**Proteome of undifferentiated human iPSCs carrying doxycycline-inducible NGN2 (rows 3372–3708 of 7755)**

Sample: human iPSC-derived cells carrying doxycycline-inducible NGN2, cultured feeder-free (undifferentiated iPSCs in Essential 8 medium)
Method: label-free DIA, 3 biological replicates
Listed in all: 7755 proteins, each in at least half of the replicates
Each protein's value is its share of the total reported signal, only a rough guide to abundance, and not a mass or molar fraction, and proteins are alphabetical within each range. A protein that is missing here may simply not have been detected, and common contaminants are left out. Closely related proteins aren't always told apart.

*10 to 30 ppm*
AAMDC, Mth938 domain-containing protein
ABI2, Abl interactor 2
ACADSB, Short/branched chain specific acyl-CoA dehydrogenase, mitochondrial
ACSS3, Acyl-CoA synthetase short-chain family member 3, mitochondrial
ADPRM, Manganese-dependent ADP-ribose/CDP-alcohol diphosphatase
AFG2A, ATPase family gene 2 protein homolog A
AGPAT1, 1-acyl-sn-glycerol-3-phosphate acyltransferase alpha
AGTPBP1, Cytosolic carboxypeptidase 1
AK1, Adenylate kinase isoenzyme 1
AKAP1, A-kinase anchor protein 1, mitochondrial
ALKBH5, RNA demethylase ALKBH5
AMDHD2, N-acetylglucosamine-6-phosphate deacetylase
ANAPC5, Anaphase-promoting complex subunit 5
AP1S1, AP-1 complex subunit sigma-1A
AP3S2, AP-3 complex subunit sigma-2
ARFGAP1, ADP-ribosylation factor GTPase-activating protein 1
ARIH1, E3 ubiquitin-protein ligase ARIH1
ARL8B, ADP-ribosylation factor-like protein 8B
ATG9A, Autophagy-related protein 9A
ATXN2, Ataxin-2
B2M, Beta-2-microglobulin
B4GAT1, Beta-1,4-glucuronyltransferase 1
BAIAP2L1, BAR/IMD domain-containing adapter protein 2-like 1
BCAS2, Pre-mRNA-splicing factor SPF27
BICD2, Protein bicaudal D homolog 2
BID, BH3-interacting domain death agonist
BLTP2, Bridge-like lipid transfer protein family member 2
BPHL, Serine hydrolase BPHL
BRD8, Bromodomain-containing protein 8
BRI3BP, BRI3-binding protein
BUD13, BUD13 homolog
CAMK2B, Calcium/calmodulin-dependent protein kinase type II subunit beta
CAND2, Cullin-associated NEDD8-dissociated protein 2
CARS2, Probable cysteine--tRNA ligase, mitochondrial
CDC123, Translation initiation factor eIF2 assembly protein
CDC27, Cell division cycle protein 27 homolog
CDC42BPB, Serine/threonine-protein kinase MRCK beta
CDCA5, Sororin
CDKN2AIPNL, CDKN2AIP N-terminal-like protein
CERS4, Ceramide synthase 4
CETN2, Centrin-2
CGN, Cingulin
CGNL1, Cingulin-like protein 1
CHD2, Chromodomain-helicase-DNA-binding protein 2
CHID1, Chitinase domain-containing protein 1
CHTOP, Chromatin target of PRMT1 protein
CMTR1, Cap-specific mRNA (nucleoside-2'-O-)-methyltransferase 1
CNOT7, CCR4-NOT transcription complex subunit 7
CNTFR, Ciliary neurotrophic factor receptor subunit alpha
COG4, Conserved oligomeric Golgi complex subunit 4
COG5, Conserved oligomeric Golgi complex subunit 5
CTSV, Cathepsin L2
CTTNBP2NL, CTTNBP2 N-terminal-like protein
CYRIA, CYFIP-related Rac1 interactor A
DAGLB, Diacylglycerol lipase-beta
DAPK1, Death-associated protein kinase 1
DCAF1, DDB1- and CUL4-associated factor 1
DCAF7, DDB1- and CUL4-associated factor 7
DCTN4, Dynactin subunit 4
DDX31, ATP-dependent DNA helicase DDX31
DDX55, ATP-dependent RNA helicase DDX55
DEGS1, Sphingolipid delta(4)-desaturase DES1
DENND10, DENN domain-containing protein 10
DGLUCY, D-glutamate cyclase, mitochondrial
DHRS7B, Dehydrogenase/reductase SDR family member 7B
DIPK2A, Divergent protein kinase domain 2A
DMAC2L, ATP synthase subunit s, mitochondrial
DNAJB12, DnaJ homolog subfamily B member 12
DOCK1, Dedicator of cytokinesis protein 1
DPYSL5, Dihydropyrimidinase-related protein 5
DVL2, Segment polarity protein dishevelled homolog DVL-2
EIF2AK4, eIF-2-alpha kinase GCN2
EPHB4, Ephrin type-B receptor 4
ERCC6L, DNA excision repair protein ERCC-6-like
EXOC3, Exocyst complex component 3
EXTL2, Exostosin-like 2
F8A1, 40-kDa huntingtin-associated protein
FAM118B, Protein FAM118B
FAM234A, Protein FAM234A
FASTKD5, FAST kinase domain-containing protein 5, mitochondrial
FBXW11, F-box/WD repeat-containing protein 11
FHL2, Four and a half LIM domains protein 2
FOCAD, Focadhesin
FSTL1, Follistatin-related protein 1
GALE, UDP-glucose 4-epimerase
GATAD2B, Transcriptional repressor p66-beta
GCAT, 2-amino-3-ketobutyrate coenzyme A ligase, mitochondrial
GFM2, Ribosome-releasing factor 2, mitochondrial
GGCX, Vitamin K-dependent gamma-carboxylase
GHITM, Growth hormone-inducible transmembrane protein
GJA1, Gap junction alpha-1 protein
GLMP, Glycosylated lysosomal membrane protein
GMNN, Geminin
GNG12, Guanine nucleotide-binding protein G(I)/G(S)/G(O) subunit gamma-12
GNPNAT1, Glucosamine 6-phosphate N-acetyltransferase
GSKIP, GSK3B-interacting protein
GSTCD, Glutathione S-transferase C-terminal domain-containing protein
GSTM2, Glutathione S-transferase Mu 2
GTF2E1, General transcription factor IIE subunit 1
GTF2H2C, General transcription factor IIH subunit 2-like protein
GUF1, Translation factor GUF1, mitochondrial
GUSB, Beta-glucuronidase
H1-6, Histone H1t
HAUS1, HAUS augmin-like complex subunit 1
HAUS6, HAUS augmin-like complex subunit 6
HDAC3, Histone deacetylase 3
HERC2, E3 ubiquitin-protein ligase HERC2
HERC4, Probable E3 ubiquitin-protein ligase HERC4
HIBADH, 3-hydroxyisobutyrate dehydrogenase, mitochondrial
HIC2, Hypermethylated in cancer 2 protein
HMOX1, Heme oxygenase 1
HS3ST3B1/HS3ST3A1, Heparan sulfate glucosamine 3-O-sulfotransferase 3B1
HSP90AA4P, Putative heat shock protein HSP 90-alpha A4
IDH3G, Isocitrate dehydrogenase [NAD] subunit gamma, mitochondrial
INCENP, Inner centromere protein
INTS4, Integrator complex subunit 4
INTS5, Integrator complex subunit 5
IRF2BP1, Interferon regulatory factor 2-binding protein 1
IRF2BP2, Interferon regulatory factor 2-binding protein 2
ISY1, Pre-mRNA-splicing factor ISY1 homolog
ITM2B, Integral membrane protein 2B
ITPA, Inosine triphosphate pyrophosphatase
ITPR2, Inositol 1,4,5-trisphosphate-gated calcium channel ITPR2
KCT2, Keratinocyte-associated transmembrane protein 2
KCTD12, BTB/POZ domain-containing protein KCTD12
KLHL7, Kelch-like protein 7
KNSTRN, Small kinetochore-associated protein
L1CAM, Neural cell adhesion molecule L1
L2HGDH, L-2-hydroxyglutarate dehydrogenase, mitochondrial
LPCAT3, Lysophospholipid acyltransferase 5
LRAT, Lecithin retinol acyltransferase
LRCH3, DISP complex protein LRCH3
LRSAM1, E3 ubiquitin-protein ligase LRSAM1
LTN1, E3 ubiquitin-protein ligase listerin
MAEA, E3 ubiquitin-protein transferase MAEA
MAGED1, Melanoma-associated antigen D1
MAP2K4, Dual specificity mitogen-activated protein kinase kinase 4
MAP7D1, MAP7 domain-containing protein 1
MAPK3, Mitogen-activated protein kinase 3
MAPKAPK2, MAP kinase-activated protein kinase 2
MB21D2, Nucleotidyltransferase MB21D2
MBTD1, MBT domain-containing protein 1
MCAM, Cell surface glycoprotein MUC18
MEAK7, MTOR-associated protein MEAK7
MED4, Mediator of RNA polymerase II transcription subunit 4
MELK, Maternal embryonic leucine zipper kinase
MEMO1, Protein MEMO1
METTL1, tRNA (guanine-N(7)-)-methyltransferase
METTL5, rRNA N(6)-adenosine-methyltransferase METTL5
MEX3A, RNA-binding protein MEX3A
MGAT2, Alpha-1,6-mannosyl-glycoprotein 2-beta-N-acetylglucosaminyltransferase
MICOS13, MICOS complex subunit MIC13
MID1, E3 ubiquitin-protein ligase Midline-1
MID1IP1, Mid1-interacting protein 1
MIEN1, Migration and invasion enhancer 1
MIS18A, Protein Mis18-alpha
MMP24, Matrix metalloproteinase-24
MORC2, ATPase MORC2
MORF4L2, Mortality factor 4-like protein 2
MPRIP, Myosin phosphatase Rho-interacting protein
MRPL32, Large ribosomal subunit protein bL32m
MRPL35, Large ribosomal subunit protein bL35m
MRPL52, Large ribosomal subunit protein mL52
MRPS11, Small ribosomal subunit protein uS11m
MSTO1, Protein misato homolog 1
MT-ND1, NADH-ubiquinone oxidoreductase chain 1
MTPN, Myotrophin
MYH14, Myosin-14
MYO9B, Unconventional myosin-IXb
NAA20, N-alpha-acetyltransferase 20
NAF1, H/ACA ribonucleoprotein complex non-core subunit NAF1
NAGA, Alpha-N-acetylgalactosaminidase
NCKIPSD, NCK-interacting protein with SH3 domain
NDUFB5, NADH dehydrogenase [ubiquinone] 1 beta subcomplex subunit 5, mitochondrial
NIBAN2, Protein Niban 2
NMD3, 60S ribosomal export protein NMD3
NNAT, Neuronatin
NOTCH1, Neurogenic locus notch homolog protein 1
NPC1, NPC intracellular cholesterol transporter 1
NRK, Nik-related protein kinase
NSUN6, tRNA (cytosine(72)-C(5))-methyltransferase NSUN6
NUDT2, Bis(5'-nucleosyl)-tetraphosphatase [asymmetrical]
NUDT3, Diphosphoinositol polyphosphate phosphohydrolase 1
OCLN, Occludin
OS9, Protein OS-9
OSBPL5, Oxysterol-binding protein-related protein 5
OSTC, Oligosaccharyltransferase complex subunit OSTC
P3H3, Prolyl 3-hydroxylase 3
PALM2AKAP2, PALM2-AKAP2 fusion protein
PARD6B, Partitioning defective 6 homolog beta
PARL, Presenilin-associated rhomboid-like protein, mitochondrial
PAXBP1, PAX3- and PAX7-binding protein 1
PCLAF, PCNA-associated factor
PDCL, Phosducin-like protein
PDF, Peptide deformylase, mitochondrial
PDP1, [Pyruvate dehydrogenase [acetyl-transferring]]-phosphatase 1, mitochondrial
PEX3, Peroxisomal biogenesis factor 3
PHACTR4, Phosphatase and actin regulator 4
PIK3C3, Phosphatidylinositol 3-kinase catalytic subunit type 3
PIP4P2, Type 2 phosphatidylinositol 4,5-bisphosphate 4-phosphatase
PIP5K1A, Phosphatidylinositol 4-phosphate 5-kinase type-1 alpha
PIR, Pirin
PKN1, Serine/threonine-protein kinase N1
PLBD1, Phospholipase B-like 1
PLK1, Serine/threonine-protein kinase PLK1
PLXNB2, Plexin-B2
PMF1, Polyamine-modulated factor 1
PNPLA6, Patatin-like phospholipase domain-containing protein 6
POGLUT1, Protein O-glucosyltransferase 1
POLA1, DNA polymerase alpha catalytic subunit
POLB, DNA polymerase beta
POLR2F, DNA-directed RNA polymerases I, II, and III subunit RPABC2
POLR3D, DNA-directed RNA polymerase III subunit RPC4
POM121, Nuclear envelope pore membrane protein POM 121
PPFIA1, Liprin-alpha-1
PPIL2, RING-type E3 ubiquitin-protein ligase PPIL2
PPIP5K2, Inositol hexakisphosphate and diphosphoinositol-pentakisphosphate kinase 2
PPT2, Lysosomal thioesterase PPT2
PREB, Guanine nucleotide-exchange factor SEC12
PRKAR2B, cAMP-dependent protein kinase type II-beta regulatory subunit
PRPF18, Pre-mRNA-splicing factor 18
PRRC1, Protein PRRC1
PTGR3, Prostaglandin reductase 3
PTPN9, Tyrosine-protein phosphatase non-receptor type 9
PTPRF, Receptor-type tyrosine-protein phosphatase F
PWWP2A, PWWP domain-containing protein 2A
RAB12, Ras-related protein Rab-12
RAB6C, Ras-related protein Rab-6C
RABGAP1, Rab GTPase-activating protein 1
RACGAP1, Rac GTPase-activating protein 1
RAI1, Retinoic acid-induced protein 1
RAMAC, RNA guanine-N7 methyltransferase activating subunit
RBIS, Ribosomal biogenesis factor
RBM19, Probable RNA-binding protein 19
RBM38, RNA-binding protein 38
RBM45, RNA-binding protein 45
RBM7, RNA-binding protein 7
RCC1L, RCC1-like G exchanging factor-like protein
RCOR1, REST corepressor 1
RELCH, RAB11-binding protein RELCH
RICTOR, Rapamycin-insensitive companion of mTOR
RIGI, Antiviral innate immune response receptor RIG-I
RIMOC1, RAB7A-interacting MON1-CCZ1 complex subunit 1
RMND1, Required for meiotic nuclear division protein 1 homolog
RNF167, E3 ubiquitin-protein ligase RNF167
RNF213, E3 ubiquitin-protein ligase RNF213
RNF220, E3 ubiquitin-protein ligase RNF220
RNF25, E3 ubiquitin-protein ligase RNF25
RNGTT, mRNA-capping enzyme
RPIA, Ribose-5-phosphate isomerase
RPLP1, Large ribosomal subunit protein P1
RPP25, Ribonuclease P protein subunit p25
RPUSD2, Pseudouridylate synthase RPUSD2
RRP15, RRP15-like protein
RUFY1, RUN and FYVE domain-containing protein 1
RWDD1, RWD domain-containing protein 1
SCAMP2, Secretory carrier-associated membrane protein 2
SCAMP3, Secretory carrier-associated membrane protein 3
SCG2, Secretogranin-2
SEC14L1, SEC14-like protein 1
SEMA6A, Semaphorin-6A
SEPTIN8, Septin-8
SETD2, Histone-lysine N-methyltransferase SETD2
SETX, Probable helicase senataxin
SH3GLB2, Endophilin-B2
SHPK, Sedoheptulokinase
SKA3, Spindle and kinetochore-associated protein 3
SLC25A21, Mitochondrial 2-oxodicarboxylate carrier
SLC44A2, Choline transporter-like protein 2
SMARCC2, SWI/SNF complex subunit SMARCC2
SMIM12, Small integral membrane protein 12
SOX2, Transcription factor SOX-2
SP8, Transcription factor Sp8
SPAG9, C-Jun-amino-terminal kinase-interacting protein 4
SPAST, Spastin
SPATS2, Spermatogenesis-associated serine-rich protein 2
SPC24, Kinetochore protein Spc24
SRA1, Steroid receptor RNA activator 1
SRGAP2, SLIT-ROBO Rho GTPase-activating protein 2
STAM, Signal transducing adapter molecule 1
STARD3NL, STARD3 N-terminal-like protein
STARD7, StAR-related lipid transfer protein 7, mitochondrial
STX4, Syntaxin-4
SUGP1, SURP and G-patch domain-containing protein 1
SUN1, SUN domain-containing protein 1
SURF1, Surfeit locus protein 1
SUZ12, Polycomb protein SUZ12
TBC1D17, TBC1 domain family member 17
TBC1D23, TBC1 domain family member 23
TBPL1, TATA box-binding protein-like 1
TCF7L1, Transcription factor 7-like 1
TEAD1, Transcriptional enhancer factor TEF-1
TMED5, Transmembrane emp24 domain-containing protein 5
TMEM106B, Transmembrane protein 106B
TMEM160, Transmembrane protein 160
TMEM30A, Cell cycle control protein 50A
TMSB15A/TMSB15B/TMSB15C, Thymosin beta-15A
TMTC3, Protein O-mannosyl-transferase TMTC3
TNFRSF8, Tumor necrosis factor receptor superfamily member 8
TNRC6B, Trinucleotide repeat-containing gene 6B protein
TPBG, Trophoblast glycoprotein
TPD52, Tumor protein D52
TRAM1, Translocating chain-associated membrane protein 1
TRAPPC1, Trafficking protein particle complex subunit 1
TRAPPC2L, Trafficking protein particle complex subunit 2-like protein
TRIML2, Probable E3 ubiquitin-protein ligase TRIML2
TRIOBP, TRIO and F-actin-binding protein
TRIP11, Thyroid receptor-interacting protein 11
TRIP4, Activating signal cointegrator 1
TRMT5, tRNA (guanine(37)-N(1))-methyltransferase
TRMT6, tRNA (adenine(58)-N(1))-methyltransferase non-catalytic subunit TRM6
TSTD1, Thiosulfate:glutathione sulfurtransferase
TTF2, Transcription termination factor 2
TTYH3, Protein tweety homolog 3
TUSC2, Tumor suppressor candidate 2
UBE2E3, Ubiquitin-conjugating enzyme E2 E3
UBIAD1, UbiA prenyltransferase domain-containing protein 1
UQCC2, Ubiquinol-cytochrome c reductase complex assembly factor 2
UQCC6, Ubiquinol-cytochrome c reductase complex assembly factor 6
URB2, Unhealthy ribosome biogenesis protein 2 homolog
USP4, Ubiquitin carboxyl-terminal hydrolase 4
USP46, Ubiquitin carboxyl-terminal hydrolase 46
USP47, Ubiquitin carboxyl-terminal hydrolase 47
VANGL2, Vang-like protein 2
VCPIP1, Deubiquitinating protein VCPIP1
VPS36, Vacuolar protein-sorting-associated protein 36
VPS53, Vacuolar protein sorting-associated protein 53 homolog
VWA8, von Willebrand factor A domain-containing protein 8
WASHC4, WASH complex subunit 4
WDR11, WD repeat-containing protein 11
YEATS4, YEATS domain-containing protein 4
YTHDC1, YTH domain-containing protein 1
ZIC5, Zinc finger protein ZIC 5
ZMAT2, Zinc finger matrin-type protein 2
ZMIZ1, Zinc finger MIZ domain-containing protein 1
ZNF318, Zinc finger protein 318
ZWILCH, Protein zwilch homolog